## U3 small nucleolar RNA-associated protein 25 (UTP25), Saccharomyces cerevisiae

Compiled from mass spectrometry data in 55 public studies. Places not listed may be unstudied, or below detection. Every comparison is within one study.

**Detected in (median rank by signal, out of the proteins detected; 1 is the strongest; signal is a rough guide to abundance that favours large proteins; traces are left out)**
  cultured cells  #1600 of 3500 (53 studies, middle half 1300 to 1900)

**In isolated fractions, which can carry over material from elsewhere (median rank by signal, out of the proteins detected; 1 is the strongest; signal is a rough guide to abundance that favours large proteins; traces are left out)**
  cultured cells, 78,000 g pellet  #540 of 2800 (1 study)
  cultured cells, 24,000 g pellet  #730 of 3400 (1 study)
  cultured cells, chromatin  #820 of 4300 (2 studies, 620 to 1000)
  cultured cells, insoluble fraction  #880 of 3200 (1 study)
  cultured cells, 12,000 g pellet  #960 of 3600 (1 study)

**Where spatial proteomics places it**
  nucleus  yeast cells

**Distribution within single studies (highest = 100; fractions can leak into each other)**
  fractions of cultured cells: crude membranes 100, whole 94, carbonate-washed membranes 32, ER membranes, Rtn1 immunoisolation 32
  fractions of cultured cells: 78,000 g pellet 100, 24,000 g pellet 80, 12,000 g pellet 64, 6,000 g pellet 49, down to 3,000 g pellet 38

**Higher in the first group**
  Saccharomyces cerevisiae cells | 2 h recovery vs YPE growth, wild type | 1.7× (n=3)
  W303 Saccharomyces cerevisiae cells synchronized in G1 with alpha factor and released | nocodazole mitotic arrest (90 min) vs early S-phase (30 min) after release from G1 | 1.3× (n=3)
  Saccharomyces cerevisiae W303-derived yeast cells | pho81 deletion vs wild type, both under phosphate starvation | 1.6× (n=3)
  Saccharomyces cerevisiae W303-derived yeast cells | atg13 pho81 double deletion vs wild type, both under phosphate starvation | 1.5× (n=3)

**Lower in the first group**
  wild-type Saccharomyces cerevisiae cells grown in SCD medium | tunicamycin (4 h) vs untreated | 1.8× (n=4)
  wild-type Saccharomyces cerevisiae cells grown in SCD medium | tunicamycin (4 h) vs untreated, in rpn4 deletion cells | 1.6× (n=4)
  Saccharomyces cerevisiae chemostat cultures at dilution rate 0.2 per hour | nitrogen limitation (C/N 30) vs carbon limitation | 1.5× (n=2)
  Saccharomyces cerevisiae chemostat cultures at dilution rate 0.2 per hour | nitrogen limitation (C/N 50) vs carbon limitation | 1.6× (n=2)
  Saccharomyces cerevisiae cells in culture, treated with bortezomib | heat stress 37 °C for 30 min vs 25 °C, both with bortezomib | 1.7× (n=3)
  chromatin fraction of alpha-factor G1-arrested Saccharomyces cerevisiae cells | Zeocin vs untreated, in wild-type cells | 1.5× (n=3)
  whole-cell homogenate of Saccharomyces cerevisiae (strain SSY122) cells grown in SCD medium | 2 ug/ml tunicamycin (3 h) vs untreated | 1.7× (n=3)

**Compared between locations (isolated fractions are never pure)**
  high-speed sedimentation fractions of cross-linked lysate of Saccharomyces cerevisiae cells expressing Myc-tagged Tpk3 | pellet vs supernatant fraction, unstressed | 11× higher (n=3)